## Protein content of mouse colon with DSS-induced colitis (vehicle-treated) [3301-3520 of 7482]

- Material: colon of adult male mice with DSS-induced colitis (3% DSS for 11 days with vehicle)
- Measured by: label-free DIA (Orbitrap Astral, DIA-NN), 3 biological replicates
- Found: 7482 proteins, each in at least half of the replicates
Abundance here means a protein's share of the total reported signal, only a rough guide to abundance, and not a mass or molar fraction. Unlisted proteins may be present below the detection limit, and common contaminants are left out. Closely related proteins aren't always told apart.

| Gene | Name | Share (ppm) | Detected in |
| --- | --- | --- | --- |
| Ptk2 | Focal adhesion kinase 1 | 26 | 3/3 |
| Art3 | Ecto-ADP-ribosyltransferase 3 | 26 | 3/3 |
| Numb | Protein numb homolog | 26 | 3/3 |
| Ptgis | Prostacyclin synthase | 26 | 3/3 |
| Nipsnap3b | Protein NipSnap homolog 3B | 26 | 3/3 |
| Opa3 | Optic atrophy 3 protein homolog | 26 | 3/3 |
| Prrc2c | Protein PRRC2C | 26 | 3/3 |
| Il18bp | Interleukin-18-binding protein | 26 | 3/3 |
| Slc39a11 | Zinc transporter ZIP11 | 26 | 3/3 |
| Slfn5 | Schlafen family member 5 | 26 | 3/3 |
| Lsm2 | U6 snRNA-associated Sm-like protein LSm2 | 26 | 3/3 |
| Slc1a4 | Neutral amino acid transporter A | 26 | 3/3 |
| Plpp3 | Phospholipid phosphatase 3 | 26 | 3/3 |
| Gpc4 | Glypican-4 | 26 | 3/3 |
| Wdr5 | WD repeat-containing protein 5 | 26 | 3/3 |
| Usp24 | Ubiquitin carboxyl-terminal hydrolase 24 | 26 | 3/3 |
| Sntg2 | Gamma-2-syntrophin | 26 | 3/3 |
| Mgat1 | Alpha-1,3-mannosyl-glycoprotein 2-beta-N-acetylglucosaminyltransferase | 26 | 3/3 |
| Tox4 | TOX high mobility group box family member 4 | 26 | 3/3 |
| Arfgef1 | Brefeldin A-inhibited guanine nucleotide-exchange protein 1 | 26 | 3/3 |
| Wbp2 | WW domain-binding protein 2 | 26 | 3/3 |
| Pyhin1 | Pyrin and HIN domain-containing protein 1 | 26 | 3/3 |
| Eif2s3y | Eukaryotic translation initiation factor 2 subunit 3, Y-linked | 26 | 3/3 |
| Slc44a4 | Choline transporter-like protein 4 | 26 | 3/3 |
| Uprt | Uracil phosphoribosyltransferase homolog | 26 | 3/3 |
| Psme4 | Proteasome activator complex subunit 4 | 26 | 3/3 |
| Hmcn2 | Hemicentin-2 | 26 | 3/3 |
| Cog7 | Conserved oligomeric Golgi complex subunit 7 | 26 | 3/3 |
| Ddc | Aromatic-L-amino-acid decarboxylase | 26 | 3/3 |
| Echdc1 | Ethylmalonyl-CoA decarboxylase | 26 | 3/3 |
| Fxn | Frataxin, mitochondrial | 26 | 3/3 |
| Pdlim2 | PDZ and LIM domain protein 2 | 26 | 3/3 |
| Skic3 | Superkiller complex protein 3 | 26 | 3/3 |
| Snrnp40 | U5 small nuclear ribonucleoprotein 40 kDa protein | 26 | 3/3 |
| Slc35a2 | UDP-galactose translocator | 26 | 3/3 |
| Arhgap35 | Rho GTPase-activating protein 35 | 26 | 3/3 |
| Srsf4 | Serine/arginine-rich splicing factor 4 | 26 | 3/3 |
| Cyth1 | Cytohesin-1 | 26 | 3/3 |
| Xpo7 | Exportin-7 | 26 | 3/3 |
| Tmem254 | Transmembrane protein 254 | 26 | 3/3 |
| Morf4l1 | Mortality factor 4-like protein 1 | 26 | 3/3 |
| Vrk1 | non-specific serine/threonine protein kinase | 26 | 3/3 |
| Ttc39a | Tetratricopeptide repeat protein 39A | 26 | 3/3 |
| Sdcbp | Syntenin-1 | 26 | 3/3 |
| Col6a4 | Collagen alpha-4(VI) chain | 26 | 3/3 |
| Aspscr1 | Tether containing UBX domain for GLUT4 | 26 | 3/3 |
| Nhlrc3 | NHL repeat-containing protein 3 | 26 | 3/3 |
| Endog | Endonuclease G, mitochondrial | 26 | 3/3 |
| Gng10 | Guanine nucleotide-binding protein G(I)/G(S)/G(O) subunit gamma-10 | 26 | 3/3 |
| Tm9sf1 | Transmembrane 9 superfamily member 1 | 26 | 3/3 |
| Ppp1r18 | Phostensin | 26 | 3/3 |
| Vps28 | Vacuolar protein sorting-associated protein 28 homolog | 26 | 3/3 |
| Akr1b10 | Aldo-keto reductase family 1, member B10 (aldose reductase) | 26 | 3/3 |
| Cul7 | Cullin-7 | 26 | 3/3 |
| Mapkapk2 | MAP kinase-activated protein kinase 2 | 26 | 3/3 |
| Ptrhd1 | Putative peptidyl-tRNA hydrolase PTRHD1 | 26 | 3/3 |
| Gna14 | Guanine nucleotide-binding protein subunit alpha-14 | 26 | 3/3 |
| Larp7 | La-related protein 7 | 26 | 3/3 |
| P4ha1 | Prolyl 4-hydroxylase subunit alpha-1 | 26 | 3/3 |
| Ascc3 | Activating signal cointegrator 1 complex subunit 3 | 25 | 3/3 |
| Surf1 | Surfeit locus protein 1 | 25 | 3/3 |
| Farp1 | FERM, ARHGEF and pleckstrin domain-containing protein 1 | 25 | 3/3 |
| Nck2 | Cytoplasmic protein NCK2 | 25 | 3/3 |
| Ctsl | Procathepsin L | 25 | 3/3 |
| Leo1 | RNA polymerase-associated protein LEO1 | 25 | 3/3 |
| Ythdf3 | YTH domain-containing family protein 3 | 25 | 3/3 |
| Pam | Peptidyl-glycine alpha-amidating monooxygenase | 25 | 3/3 |
| Septin4 | Septin-4 | 25 | 3/3 |
| 1810065E05Rik | RIKEN cDNA 1810065E05 gene | 25 | 3/3 |
| Ephb2 | Ephrin type-B receptor 2 | 25 | 3/3 |
| Pwp2 | Periodic tryptophan protein 2 homolog | 25 | 3/3 |
| Swap70 | Switch-associated protein 70 | 25 | 3/3 |
| Cstf1 | Cleavage stimulation factor subunit 1 | 25 | 3/3 |
| Smndc1 | Survival of motor neuron-related-splicing factor 30 | 25 | 3/3 |
| U2surp | U2 snRNP-associated SURP motif-containing protein | 25 | 3/3 |
| Igkv9-124 | Immunoglobulin kappa chain variable 9-124 | 25 | 3/3 |
| Tha1 | L-threonine aldolase | 25 | 3/3 |
| Rnmt | mRNA cap guanine-N(7) methyltransferase | 25 | 3/3 |
| Itgb5 | Integrin beta-5 | 25 | 3/3 |
| C1qb | Complement C1q subcomponent subunit B | 25 | 3/3 |
| Dnajb1 | DnaJ homolog subfamily B member 1 | 25 | 3/3 |
| Galnt6 | Polypeptide N-acetylgalactosaminyltransferase 6 | 25 | 3/3 |
| Pkn2 | Serine/threonine-protein kinase N2 | 25 | 3/3 |
| Fdx1 | Adrenodoxin, mitochondrial | 25 | 3/3 |
| Renbp | N-acylglucosamine 2-epimerase | 25 | 3/3 |
| Cog5 | Conserved oligomeric Golgi complex subunit 5 | 25 | 3/3 |
| Rdh10 | Retinol dehydrogenase 10 | 25 | 3/3 |
| Pts | 6-pyruvoyl tetrahydrobiopterin synthase | 25 | 3/3 |
| Slc35c1 | GDP-fucose transporter 1 | 25 | 3/3 |
| Plaat3 | Phospholipase A and acyltransferase 3 | 25 | 3/3 |
| Urb1 | Nucleolar pre-ribosomal-associated protein 1 | 25 | 3/3 |
| Rrp9 | U3 small nucleolar RNA-interacting protein 2 | 25 | 3/3 |
| Chtop | Chromatin target of PRMT1 protein | 25 | 3/3 |
| Tmem45b | Transmembrane protein 45B | 25 | 3/3 |
| Pecam1 | Platelet endothelial cell adhesion molecule | 25 | 3/3 |
| Ube2z | Ubiquitin-conjugating enzyme E2 Z | 25 | 3/3 |
| Ush1c | Harmonin | 25 | 3/3 |
| Eps8l2 | Epidermal growth factor receptor kinase substrate 8-like protein 2 | 25 | 3/3 |
| Ccz1 | Vacuolar fusion protein CCZ1 homolog | 25 | 3/3 |
| Atf1 | Cyclic AMP-dependent transcription factor ATF-1 | 25 | 3/3 |
| Rab22a | Ras-related protein Rab-22A | 25 | 3/3 |
| Scyl1 | N-terminal kinase-like protein | 25 | 3/3 |
| Atxn10 | Ataxin-10 | 25 | 3/3 |
| Ncf1 | Neutrophil cytosol factor 1 | 25 | 3/3 |
| Mup18/Mup6/Mup11 | Major urinary protein 18 | 25 | 3/3 |
| Efl1 | Elongation factor-like GTPase 1 | 25 | 3/3 |
| St3gal4 | CMP-N-acetylneuraminate-beta-galactosamide-alpha-2,3-sialyltransferase 4 | 25 | 3/3 |
| Ifit3 | Interferon-induced protein with tetratricopeptide repeats 3 | 25 | 3/3 |
| Setd3 | Actin-histidine N-methyltransferase | 25 | 3/3 |
| Ipo4 | Importin-4 | 25 | 3/3 |
| Uaca | Uveal autoantigen with coiled-coil domains and ankyrin repeats | 25 | 3/3 |
| Rbp4 | Retinol-binding protein 4 | 25 | 3/3 |
| Sipa1l3 | Signal-induced proliferation-associated 1-like protein 3 | 25 | 3/3 |
| Pik3c3 | Phosphatidylinositol 3-kinase catalytic subunit type 3 | 25 | 3/3 |
| Gtpbp1 | GTP-binding protein 1 | 25 | 3/3 |
| Scly | Selenocysteine lyase | 25 | 3/3 |
| Mon2 | Protein MON2 homolog | 25 | 3/3 |
| Fcgrt | IgG receptor FcRn large subunit p51 | 25 | 3/3 |
| Gstz1 | Maleylacetoacetate isomerase | 25 | 3/3 |
| Helz | Probable helicase with zinc finger domain | 25 | 2/3 |
| Abr | Active breakpoint cluster region-related protein | 25 | 3/3 |
| Cnot10 | CCR4-NOT transcription complex subunit 10 | 25 | 3/3 |
| Igkv12-46 | Immunoglobulin kappa variable 12-46 | 25 | 3/3 |
| Srp19 | Signal recognition particle 19 kDa protein | 25 | 3/3 |
| Ltn1 | E3 ubiquitin-protein ligase listerin | 25 | 3/3 |
| Nemp1 | Nuclear envelope integral membrane protein 1 | 25 | 3/3 |
| Emc4 | ER membrane protein complex subunit 4 | 25 | 3/3 |
| Fkbp7 | Peptidyl-prolyl cis-trans isomerase FKBP7 | 25 | 3/3 |
| H2-Q9 | H-2 class I histocompatibility antigen, Q9 alpha chain | 25 | 3/3 |
| Cdc23 | Cell division cycle protein 23 homolog | 25 | 3/3 |
| Ap3s1 | AP-3 complex subunit sigma-1 | 25 | 3/3 |
| Grk6 | G protein-coupled receptor kinase 6 | 25 | 3/3 |
| Smap2 | Stromal membrane-associated protein 2 | 25 | 3/3 |
| Memo1 | Protein MEMO1 | 25 | 3/3 |
| Ube3a | Ubiquitin-protein ligase E3A | 24 | 3/3 |
| Cryz | Quinone oxidoreductase | 24 | 3/3 |
| Dst | Dystonin | 24 | 3/3 |
| Gigyf2 | GRB10-interacting GYF protein 2 | 24 | 3/3 |
| Kit | Mast/stem cell growth factor receptor Kit | 24 | 3/3 |
| Myef2 | Myelin expression factor 2 | 24 | 3/3 |
| Prxl2a | Peroxiredoxin-like 2A | 24 | 3/3 |
| Ndufaf4 | NADH dehydrogenase [ubiquinone] 1 alpha subcomplex assembly factor 4 | 24 | 3/3 |
| Capn5 | Calpain-5 | 24 | 3/3 |
| Dut | Deoxyuridine 5'-triphosphate nucleotidohydrolase | 24 | 3/3 |
| Zpr1 | Zinc finger protein ZPR1 | 24 | 3/3 |
| Palm | Paralemmin-1 | 24 | 3/3 |
| Plbd2 | Putative phospholipase B-like 2 | 24 | 3/3 |
| Bola1 | BolA-like protein 1 | 24 | 3/3 |
| Eps8l3 | Epidermal growth factor receptor kinase substrate 8-like protein 3 | 24 | 3/3 |
| Bpnt2 | Golgi-resident adenosine 3',5'-bisphosphate 3'-phosphatase | 24 | 3/3 |
| Cib1 | Calcium and integrin-binding protein 1 | 24 | 3/3 |
| Pde3a | cGMP-inhibited 3',5'-cyclic phosphodiesterase 3A | 24 | 3/3 |
| Igbp1 | Immunoglobulin-binding protein 1 | 24 | 3/3 |
| Rabif | Guanine nucleotide exchange factor MSS4 | 24 | 3/3 |
| Slc4a7 | Anion exchange protein | 24 | 3/3 |
| Cul4b | Cullin-4B | 24 | 3/3 |
| Ago2 | Protein argonaute-2 | 24 | 3/3 |
| Sfrp1 | Secreted frizzled-related protein 1 | 24 | 3/3 |
| Galm | Galactose mutarotase | 24 | 3/3 |
| Acyp1 | Acylphosphatase-1 | 24 | 3/3 |
| Nbn | Nibrin | 24 | 3/3 |
| Rel | Proto-oncogene c-Rel | 24 | 3/3 |
| Gla | Alpha-galactosidase A | 24 | 3/3 |
| Hbs1l | HBS1-like protein | 24 | 3/3 |
| H2-Q4 | Histocompatibility 2, Q region locus 4 | 24 | 3/3 |
| Rap2b | Ras-related protein Rap-2b | 24 | 3/3 |
| Crlf3 | Cytokine receptor-like factor 3 | 24 | 3/3 |
| Ankzf1 | tRNA endonuclease ANKZF1 | 24 | 3/3 |
| Gtf2f2 | General transcription factor IIF subunit 2 | 24 | 3/3 |
| Mccc2 | Methylcrotonoyl-CoA carboxylase beta chain, mitochondrial | 24 | 3/3 |
| Nisch | Nischarin | 24 | 3/3 |
| Ddx54 | ATP-dependent RNA helicase DDX54 | 24 | 3/3 |
| Ciapin1 | Anamorsin | 24 | 3/3 |
| Cdcp1 | CUB domain-containing protein 1 | 24 | 3/3 |
| Thyn1 | Thymocyte nuclear protein 1 | 24 | 3/3 |
| Vcam1 | Vascular cell adhesion protein 1 | 24 | 3/3 |
| Mrpl46 | Large ribosomal subunit protein mL46 | 24 | 3/3 |
| Cdc16 | Cell division cycle protein 16 homolog | 24 | 3/3 |
| Naaa | N-acylethanolamine-hydrolyzing acid amidase | 24 | 3/3 |
| Atg5 | Autophagy protein 5 | 24 | 3/3 |
| Nudcd1 | NudC domain-containing protein 1 | 24 | 3/3 |
| Tpk1 | Thiamine pyrophosphokinase 1 | 24 | 3/3 |
| Noc2l | NOC2 like nucleolar associated transcriptional repressor | 24 | 3/3 |
| Arhgap45 | Rho GTPase activating protein 45 | 24 | 3/3 |
| Ssh3 | Protein phosphatase Slingshot homolog 3 | 24 | 3/3 |
| Rbm15 | RNA-binding protein 15 | 24 | 3/3 |
| Snw1 | SNW domain-containing protein 1 | 24 | 3/3 |
| Apaf1 | Apoptotic protease-activating factor 1 | 24 | 3/3 |
| Anapc1 | Anaphase-promoting complex subunit 1 | 24 | 3/3 |
| Gcdh | Glutaryl-CoA dehydrogenase, mitochondrial | 24 | 3/3 |
| Impdh1 | Inosine-5'-monophosphate dehydrogenase 1 | 24 | 3/3 |
| Abcf3 | ATP-binding cassette sub-family F member 3 | 24 | 3/3 |
| Babam2 | BRISC and BRCA1-A complex member 2 | 24 | 3/3 |
| Vkorc1l1 | Vitamin K epoxide reductase complex subunit 1-like protein 1 | 24 | 3/3 |
| Prkra | Interferon-inducible double-stranded RNA-dependent protein kinase activator A | 24 | 3/3 |
| Wdr33 | pre-mRNA 3' end processing protein WDR33 | 24 | 3/3 |
| Strn3 | Striatin-3 | 24 | 3/3 |
| Stat5a | Signal transducer and activator of transcription 5A | 24 | 3/3 |
| Ablim1 | Actin-binding LIM protein 1 | 24 | 3/3 |
| Eif2b5 | Translation initiation factor eIF2B subunit epsilon | 24 | 3/3 |
| Tmtc3 | Protein O-mannosyl-transferase TMTC3 | 24 | 3/3 |
| Glyr1 | Cytokine-like nuclear factor N-PAC | 24 | 3/3 |
| Necap2 | Adaptin ear-binding coat-associated protein 2 | 24 | 3/3 |
| Gbp2b | Guanylate binding protein 1 | 24 | 3/3 |
| Rhot1 | Mitochondrial Rho GTPase 1 | 24 | 3/3 |
| Ubxn6 | UBX domain-containing protein 6 | 24 | 3/3 |
| Ubl4a | Ubiquitin-like protein 4A | 24 | 3/3 |
| Mrpl17 | Large ribosomal subunit protein bL17m | 23 | 3/3 |
| Dock1 | Dedicator of cytokinesis protein 1 | 23 | 3/3 |
| Tbc1d9b | TBC1 domain family member 9B | 23 | 3/3 |
| Plxna1 | Plexin-A1 | 23 | 3/3 |
| Cog2 | Conserved oligomeric Golgi complex subunit 2 | 23 | 3/3 |
| Man1b1 | Endoplasmic reticulum mannosyl-oligosaccharide 1,2-alpha-mannosidase | 23 | 3/3 |
| Sart3 | Spliceosome associated factor 3, U4/U6 recycling protein | 23 | 3/3 |
| Fcsk | L-fucose kinase | 23 | 3/3 |
| Ndufv3 | NADH:ubiquinone oxidoreductase core subunit V3 | 23 | 3/3 |
| Vps45 | Vacuolar protein sorting-associated protein 45 | 23 | 3/3 |
| Commd9 | COMM domain-containing protein 9 | 23 | 3/3 |
| Wdr74 | WD repeat-containing protein 74 | 23 | 3/3 |
| Atl2 | Atlastin-2 | 23 | 3/3 |